## PI O-18:1_22:6

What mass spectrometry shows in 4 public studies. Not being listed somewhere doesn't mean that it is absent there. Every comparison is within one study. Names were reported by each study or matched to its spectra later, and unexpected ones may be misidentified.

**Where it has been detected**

• HEK293 cells (Homo sapiens) | 1 study
• MIA PaCa-2 cells (Homo sapiens) | 1 study
• kidney (Mus musculus) | 1 study
• bone marrow-derived macrophages (Mus musculus) | 1 study
• optic tectum (Xenopus laevis) | 1 study

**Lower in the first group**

• bone marrow-derived macrophages from mice; LPS plus IFNγ vs untreated: 6.3× (n=4)